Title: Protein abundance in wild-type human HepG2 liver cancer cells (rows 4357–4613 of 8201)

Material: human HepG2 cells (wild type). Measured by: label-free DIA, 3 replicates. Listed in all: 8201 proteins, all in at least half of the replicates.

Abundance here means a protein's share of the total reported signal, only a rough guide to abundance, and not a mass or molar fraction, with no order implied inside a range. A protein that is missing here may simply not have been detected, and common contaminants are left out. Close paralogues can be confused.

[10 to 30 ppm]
AAGAB (Alpha- and gamma-adaptin-binding protein p34); AARSD1 (Alanyl-tRNA editing protein Aarsd1); ABCA1 (Phospholipid-transporting ATPase ABCA1); ABI2 (Abl interactor 2); ACTR10 (Actin-related protein 10); ACYP2 (Acylphosphatase-2); AGO2 (Protein argonaute-2); AKAP9 (A-kinase anchor protein 9); AKT1S1 (Proline-rich AKT1 substrate 1); ALDH1L2 (Mitochondrial 10-formyltetrahydrofolate dehydrogenase); ALG11 (GDP-Man:Man(3)GlcNAc(2)-PP-Dol alpha-1,2-mannosyltransferase); ALKBH2 (DNA oxidative demethylase ALKBH2); AMACR (Alpha-methylacyl-CoA racemase).
APOBEC3B (DNA dC->dU-editing enzyme APOBEC-3B); ARFIP2 (Arfaptin-2); ARMC8 (Armadillo repeat-containing protein 8); ARRDC1 (Arrestin domain-containing protein 1); ART4 (Ecto-ADP-ribosyltransferase 4); ATXN2 (Ataxin 2); BACC1 (BPTF-associated chromatin complex component 1); BARD1 (BRCA1-associated RING domain protein 1); BCR (Breakpoint cluster region protein); BLOC1S5 (Biogenesis of lysosome-related organelles complex 1 subunit 5); BRAP (BRCA1-associated protein); BRD2 (Bromodomain-containing protein 2); C1GALT1 (Glycoprotein-N-acetylgalactosamine 3-beta-galactosyltransferase 1).
C6orf89 (Bombesin receptor-activated protein C6orf89); CARD9 (Caspase recruitment domain-containing protein 9); CCDC12 (Coiled-coil domain-containing protein 12); CCDC186 (Coiled-coil domain-containing protein 186); CCDC51 (Mitochondrial potassium channel); CCDC88A (Girdin); CCDC88C (Protein Daple); CCDC97 (Coiled-coil domain-containing protein 97); CD151 (CD151 antigen); CD276 (CD276 antigen); CD320 (CD320 antigen); CDC16 (Cell division cycle protein 16 homolog); CDC20 (Cell division cycle protein 20 homolog).
CDC42EP1 (Cdc42 effector protein 1); CDK4 (Cyclin-dependent kinase 4); CERT1 (Ceramide transfer protein); CIDEB (Lipid transferase CIDEB); CIT (Citron Rho-interacting kinase); CKAP2 (Cytoskeleton-associated protein 2); CLCN7 (H(+)/Cl(-) exchange transporter 7); CMAS (N-acylneuraminate cytidylyltransferase); CMC2 (COX assembly mitochondrial protein 2 homolog); CNOT10 (CCR4-NOT transcription complex subunit 10); CNOT4 (CCR4-NOT transcription complex subunit 4); CORO1A (Coronin-1A); COX11 (Cytochrome c oxidase assembly protein COX11, mitochondrial).
COX15 (Heme A synthase COX15); CTCF (Transcriptional repressor CTCF); CUSTOS (Protein CUSTOS); CXXC5 (CXXC-type zinc finger protein 5); CYTH1 (Cytohesin-1); DCAF11 (DDB1- and CUL4-associated factor 11); DDA1 (DET1- and DDB1-associated protein 1); DDX31 (ATP-dependent DNA helicase DDX31); DHX57 (Putative ATP-dependent RNA helicase DHX57); DOHH (Deoxyhypusine hydroxylase); DPEP1 (Dipeptidase 1); DTNB (Dystrobrevin beta); DUS1L (tRNA-dihydrouridine(16/17) synthase [NAD(P)(+)]-like).
ECE1 (Endothelin-converting enzyme 1); ELL (RNA polymerase II elongation factor ELL); ELP2 (Elongator complex protein 2); ERI1 (3'-5' exoribonuclease 1); EXOSC3 (Exosome complex component RRP40); FADS2 (Acyl-CoA 6-desaturase); FAM133B (Protein FAM133B); FAM241A (Uncharacterized protein FAM241A); FBLN1 (Fibulin-1); FCHO2 (F-BAR domain only protein 2); FER (Tyrosine-protein kinase Fer); FKBP14 (Peptidyl-prolyl cis-trans isomerase FKBP14); FMC1 (Protein FMC1 homolog).
FOXP4 (Forkhead box protein P4); FOXRED2 (FAD-dependent oxidoreductase domain-containing protein 2); FTSJ1 (tRNA (cytidine(32)/guanosine(34)-2'-O)-methyltransferase); FYTTD1 (UAP56-interacting factor); GALNS (N-acetylgalactosamine-6-sulfatase); GINS4 (DNA replication complex GINS protein SLD5); GPKOW (G-patch domain and KOW motifs-containing protein); GPR107 (Protein GPR107); GPR89A/GPR89B (Golgi pH regulator A); GPRC5C (G-protein coupled receptor family C group 5 member C); GRN (Progranulin); GXYLT1 (Glucoside xylosyltransferase 1); GYS1 (Glycogen [starch] synthase, muscle).
H6PD (GDH/6PGL endoplasmic bifunctional protein); HAUS4 (HAUS augmin-like complex subunit 4); HEATR5B (HEAT repeat-containing protein 5B); HIP1R (Huntingtin-interacting protein 1-related protein); HMBS (Porphobilinogen deaminase); HSPA12A (Heat shock 70 kDa protein 12A); ICMT (Protein-S-isoprenylcysteine O-methyltransferase); IFT122 (Intraflagellar transport protein 122 homolog); INTS7 (Integrator complex subunit 7); INTS8 (Integrator complex subunit 8); IRAK1 (Interleukin-1 receptor-associated kinase 1); ITFG1 (T-cell immunomodulatory protein); ITGB5 (Integrin beta-5).
ITM2B (Integral membrane protein 2B); JADE1 (Protein Jade-1); KANK1 (KN motif and ankyrin repeat domain-containing protein 1); KIAA0319L (Dyslexia-associated protein KIAA0319-like protein); KIF3A (Kinesin-like protein KIF3A); L3HYPDH (Trans-3-hydroxy-L-proline dehydratase); LACTB (Serine beta-lactamase-like protein LACTB, mitochondrial); LAPTM4A (Lysosomal-associated transmembrane protein 4A); LARP7 (La-related protein 7); LIMA1 (LIM domain and actin-binding protein 1); LRRC1 (Leucine-rich repeat-containing protein 1); LRRC8E (Volume-regulated anion channel subunit LRRC8E); LSG1 (Large subunit GTPase 1 homolog).
MALT1 (Mucosa-associated lymphoid tissue lymphoma translocation protein 1); MECR (Enoyl-[acyl-carrier-protein] reductase, mitochondrial); MED10 (Mediator of RNA polymerase II transcription subunit 10); MELK (Maternal embryonic leucine zipper kinase); MEST (Mesoderm-specific transcript homolog protein); METTL13 (eEF1A lysine and N-terminal methyltransferase); METTL14 (N(6)-adenosine-methyltransferase non-catalytic subunit METTL14); MGA (MAX gene-associated protein); MGAT5 (Alpha-1,6-mannosylglycoprotein 6-beta-N-acetylglucosaminyltransferase A); MGMT (Methylated-DNA--protein-cysteine methyltransferase); MICU1 (Calcium uptake protein 1, mitochondrial); MKLN1 (Muskelin); MLH1 (DNA mismatch repair protein Mlh1).
MRPL35 (Large ribosomal subunit protein bL35m); MTMR6 (Phosphatidylinositol-3,5-bisphosphate 3-phosphatase MTMR6); NAF1 (H/ACA ribonucleoprotein complex non-core subunit NAF1); NCBP2AS2 (Protein NCBP2AS2); NCOA3 (Nuclear receptor coactivator 3); NEU3 (Sialidase-3); NEU4 (Sialidase-4); NFYC (Nuclear transcription factor Y subunit gamma); NHEJ1 (Non-homologous end-joining factor 1); NKRF (NF-kappa-B-repressing factor); NR3C1 (Glucocorticoid receptor); NSMCE3 (Non-structural maintenance of chromosomes element 3 homolog); NT5DC3 (5'-nucleotidase domain-containing protein 3).
OAS3 (2'-5'-oligoadenylate synthase 3); ORC3 (Origin recognition complex subunit 3); OSGEP (tRNA N6-adenosine threonylcarbamoyltransferase); OVCA2 (Esterase OVCA2); PARP10 (Protein mono-ADP-ribosyltransferase PARP10); PCGF5 (Polycomb group RING finger protein 5); PCLAF (PCNA-associated factor); PDK1 ([Pyruvate dehydrogenase (acetyl-transferring)] kinase isozyme 1, mitochondrial); PEX1 (Peroxisomal ATPase PEX1); PEX11B (Peroxisomal membrane protein 11B); PHC2 (Polyhomeotic-like protein 2); PHIP (PH-interacting protein); PHKA1 (Phosphorylase b kinase regulatory subunit alpha, skeletal muscle isoform).
PISD (Phosphatidylserine decarboxylase proenzyme, mitochondrial); PLA2G15 (Lysosomal phospholipase A and acyltransferase); PLCB3 (1-phosphatidylinositol 4,5-bisphosphate phosphodiesterase beta-3); PLEKHA7 (Pleckstrin homology domain-containing family A member 7); PMF1 (Polyamine-modulated factor 1); PNKP (Bifunctional polynucleotide phosphatase/kinase); POGLUT2 (Protein O-glucosyltransferase 2); PON3 (Serum paraoxonase/lactonase 3); PPM1B (Protein phosphatase 1B); PPP1R2 (Protein phosphatase inhibitor 2); PPP2R5E (Serine/threonine-protein phosphatase 2A 56 kDa regulatory subunit epsilon isoform); PRC1 (Protein regulator of cytokinesis 1); PRCC (Proline-rich protein PRCC).
PRIM1 (DNA primase small subunit); PTCD1 (Pentatricopeptide repeat domain 1); PTMS (Parathymosin); PTPMT1 (Phosphatidylglycerophosphatase and protein-tyrosine phosphatase 1); PUM2 (Pumilio homolog 2); QSOX1 (Sulfhydryl oxidase 1); RAB43 (Ras-related protein Rab-43); RABEP1 (Rab GTPase-binding effector protein 1); RABEPK (Rab9 effector protein with kelch motifs); RABGEF1 (Rab5 GDP/GTP exchange factor); RALB (Ras-related protein Ral-B); RBFOX2 (RNA binding protein fox-1 homolog 2); RBM27 (RNA-binding protein 27).
RBM33 (RNA-binding protein 33); RBM34 (RNA-binding protein 34); RBM5 (RNA-binding protein 5); RBM6 (RNA-binding protein 6); RBP5 (Retinol-binding protein 5); RDH10 (Retinol dehydrogenase 10); REEP3 (Receptor expression-enhancing protein 3); REPS1 (RalBP1-associated Eps domain-containing protein 1); RETREG2 (Reticulophagy regulator 2); RFFL (E3 ubiquitin-protein ligase rififylin); RIPK2 (Receptor-interacting serine/threonine-protein kinase 2); RNF2 (E3 ubiquitin-protein ligase RING2); RPL22L1 (Ribosomal protein eL22-like).
RPP38 (Ribonuclease P protein subunit p38); RPS6KB2 (Ribosomal protein S6 kinase beta-2); RPUSD2 (Pseudouridylate synthase RPUSD2); RRAGC (Ras-related GTP-binding protein C); RTF2 (Replication termination factor 2); RWDD4 (RWD domain-containing protein 4); SBF1 (SET binding factor 1); SCAF11 (Protein SCAF11); SCPEP1 (Retinoid-inducible serine carboxypeptidase); SFT2D3 (Vesicle transport protein SFT2C); SH3BP4 (SH3 domain-binding protein 4); SLBP (Histone RNA hairpin-binding protein); SLC12A7 (Solute carrier family 12 member 7).
SLC25A16 (Solute carrier family 25 member 16); SLC37A4 (Glucose-6-phosphate exchanger SLC37A4); SLC38A1 (Sodium-coupled neutral amino acid symporter 1); SNX27 (Sorting nexin-27); SOS1 (Son of sevenless homolog 1); SOX13 (Transcription factor SOX-13); SPC25 (Kinetochore protein Spc25); SPP1 (Osteopontin); SPTLC2 (Serine palmitoyltransferase 2); STARD7 (StAR-related lipid transfer protein 7, mitochondrial); STRADA (STE20-related kinase adapter protein alpha); STRN4 (Striatin-4); SUMF1 (Formylglycine-generating enzyme).
SUMF2 (Inactive C-alpha-formylglycine-generating enzyme 2); TAF6L (TAF6-like RNA polymerase II p300/CBP-associated factor-associated factor 65 kDa subunit 6L); TBC1D23 (TBC1 domain family member 23); TDP1 (Tyrosyl-DNA phosphodiesterase 1); TEX264 (Testis-expressed protein 264); THAP11 (THAP domain-containing protein 11); TIMM17A (Mitochondrial import inner membrane translocase subunit Tim17-A); TLK2 (Serine/threonine-protein kinase tousled-like 2); TMEM192 (Transmembrane protein 192); TMEM87A (Transmembrane protein 87A); TOR1B (Torsin-1B); TRIM26 (Tripartite motif-containing protein 26); TRIP11 (Thyroid receptor-interacting protein 11).
TTC39B (Tetratricopeptide repeat protein 39B); TTC4 (Tetratricopeptide repeat protein 4); UBE2Q1 (Ubiquitin-conjugating enzyme E2 Q1); UBR7 (Putative E3 ubiquitin-protein ligase UBR7); UCKL1 (Uridine-cytidine kinase-like 1); USP19 (Ubiquitin carboxyl-terminal hydrolase 19); USP36 (Ubiquitin carboxyl-terminal hydrolase 36); VAC14 (Protein VAC14 homolog); VTI1A (Vesicle transport through interaction with t-SNAREs homolog 1A); WASHC3 (WASH complex subunit 3); WDR48 (WD repeat-containing protein 48); WDR91 (WD repeat-containing protein 91); YIPF5 (Protein YIPF5).
YRDC (Threonylcarbamoyl-AMP synthase); ZC3H13 (Zinc finger CCCH domain-containing protein 13); ZCCHC8 (Zinc finger CCHC domain-containing protein 8); ZFHX3 (Zinc finger homeobox protein 3); ZFP36L2 (mRNA decay activator protein ZFP36L2); ZFYVE16 (Zinc finger FYVE domain-containing protein 16); ZMYM2 (Zinc finger MYM-type protein 2); ZNF512 (Zinc finger protein 512); ZNF668 (Zinc finger protein 668); ZNF706 (Zinc finger protein 706).